## NUDCD2 (NudC domain containing 2) in Sus scrofa

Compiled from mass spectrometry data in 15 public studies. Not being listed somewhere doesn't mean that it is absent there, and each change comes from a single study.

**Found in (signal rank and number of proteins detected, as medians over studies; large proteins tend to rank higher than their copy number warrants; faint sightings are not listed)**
- sperm: rank 790 of 1800 (1 study)
- liver: rank 1500 of 5600 (1 study)
- pancreatic ductal organoids: rank 1900 of 8300 (1 study)
- sperm: rank 1000 of 1700 (1 study)
- IPEC-J2 cells (Sus scrofa with Salmonella enterica): rank 1300 of 2100 (1 study)
- duodenum: rank 1600 of 3500 (1 study)
- longissimus dorsi muscle: rank 2000 of 5100 (1 study)
- IPEC-J2 cells: rank 1300 of 2000 (1 study)
- lung: rank 1500 of 2800 (2 studies, 580 to 2400)
- cecum: rank 1700 of 3500 (1 study)
- granulosa cells: rank 2000 of 4300 (1 study)
- distal colon: rank 1800 of 3200 (1 study)
- ileum: rank 1900 of 3300 (1 study)
- pancreas: rank 2700 of 6500 (2 studies, 2600 to 2700)
- proximal colon: rank 2000 of 3500 (1 study)
- heart left ventricle: rank 2100 of 3500 (1 study)
- jejunum: rank 2200 of 3500 (1 study)
- lung: rank 3300 of 6100 (1 study)
- cerebral cortex: rank 3100 of 4600 (1 study)

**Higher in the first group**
- 6 months vs 0 months old, small-body Lijiang pigs — longissimus dorsi muscle of small-body Lijiang pigs — 1.7× (n=3)